# Caenorhabditis elegans skr-3 (Skp1-related protein) [G5EE67]

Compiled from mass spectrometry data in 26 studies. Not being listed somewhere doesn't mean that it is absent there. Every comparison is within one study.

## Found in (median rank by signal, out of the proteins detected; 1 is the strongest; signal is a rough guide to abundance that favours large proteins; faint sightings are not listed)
  whole worm — #490 of 1400 (1 study)
  whole organism — #1100 of 4500 (5 studies, 640 to 2600)
  whole animal — #1200 of 4300 (3 studies, 610 to 1700)
  larva — #1100 of 3300 (1 study)
  whole body — #1400 of 4900 (6 studies, 470 to 2900)
  dauer larva — #1100 of 3100 (1 study)
  L4 larva — #930 of 1700 (1 study)
  intestine — #1100 of 2100 (1 study)
  adult worm — #1200 of 2100 (1 study)
  young adult — #2000 of 4900 (3 studies, 600 to 2100)

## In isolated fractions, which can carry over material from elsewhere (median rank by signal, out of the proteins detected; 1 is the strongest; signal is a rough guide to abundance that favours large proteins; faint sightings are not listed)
  whole-animal lysate, soluble fraction — #580 of 4000 (1 study)

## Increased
  whole L1 larvae of Caenorhabditis elegans (wild type N2); UV-B (60 mJ/cm2, 6 h) vs mock treatment: 2.2× (n=5)
  whole L1 larvae of Caenorhabditis elegans lin-52(n771) mutants; UV-B (60 mJ/cm2, 6 h) vs mock treatment: 2.6× (n=5)
  insoluble protein aggregates from Caenorhabditis elegans; day 6 vs day 0, wild type: 2.4× (n=3)
  whole adult C. elegans worms; day 15 vs day 1 of adulthood, wild type: 1.6× (n=4)
  whole adult Caenorhabditis elegans wild-type N2 worms; Pseudomonas aeruginosa PA14 infection vs E. coli OP50 in wild-type worms: 2.6× (n=5)
  whole adult Caenorhabditis elegans npr-8 mutant worms; Pseudomonas aeruginosa PA14 infection vs E. coli OP50 in npr-8 mutant worms: 3.5× (n=5)

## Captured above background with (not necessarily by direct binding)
  anti-GFP immunoprecipitates from Caenorhabditis elegans animals; ENDU-2::EGFP pull-down vs control pull-down: quantified only in ENDU-2 IP (n=2)

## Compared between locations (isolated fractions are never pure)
  Caenorhabditis elegans; gonad vs intestine, single-worm tissue: 5.8× lower (n=6)
  Caenorhabditis elegans; gonad vs intestine, tissue pooled from five worms: 2.5× lower (n=4)